## Serine hydroxymethyltransferase (CHLRE_06g293950v5), Chlamydomonas reinhardtii

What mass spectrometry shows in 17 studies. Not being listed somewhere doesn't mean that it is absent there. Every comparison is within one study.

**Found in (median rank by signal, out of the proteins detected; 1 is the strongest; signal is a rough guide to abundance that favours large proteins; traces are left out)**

cultured cells: no. 200 of 2400 (14 studies, middle half 150 to 290)

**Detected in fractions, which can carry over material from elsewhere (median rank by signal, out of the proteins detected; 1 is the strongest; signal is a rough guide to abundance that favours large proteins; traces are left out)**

cilia: no. 180 of 1100 (1 study)
cultured cells, extracellular vesicles: no. 220 of 1400 (1 study)
cultured cells, thylakoids: no. 560 of 2200 (1 study)

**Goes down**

very low CO2 (24 h) vs high CO2, in wild type [Chlamydomonas reinhardtii CC-4349 cells grown photoautotrophically]: 1.8-fold (n=6)
very low CO2 (24 h) vs high CO2, in CP12 deletion mutant [Chlamydomonas reinhardtii CC-4349 cells grown photoautotrophically]: 1.5-fold (n=6)